Title: XP_003126523.1 (Y-box-binding protein 3 isoform X1), Sus scrofa

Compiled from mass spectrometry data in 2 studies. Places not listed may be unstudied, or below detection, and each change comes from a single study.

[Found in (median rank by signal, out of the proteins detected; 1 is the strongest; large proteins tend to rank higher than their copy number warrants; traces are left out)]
• skeletal muscle: no. 420 of 1800 (2 studies, 370 to 460)
• triceps brachii muscle: no. 350 of 950 (1 study)
• skeletal muscle (upper arm): no. 540 of 1600 (1 study)
• skeletal muscle (thigh): no. 570 of 1700 (1 study)
• biceps femoris muscle: no. 560 of 910 (1 study)
• heart: no. 1000 of 1700 (1 study)